Title: LOC_Os03g14280 (Clp amino terminal domain containing protein, expressed), Oryza sativa

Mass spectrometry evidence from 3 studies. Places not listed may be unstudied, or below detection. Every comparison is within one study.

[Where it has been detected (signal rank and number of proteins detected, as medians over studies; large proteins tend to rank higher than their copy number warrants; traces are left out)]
shoot  rank 1300 of 4300 (1 study)
shoot (Oryza sativa with Rhizoctonia solani)  rank 1300 of 4300 (1 study)
leaf  rank 2600 of 4500 (2 studies, 1700 to 3600)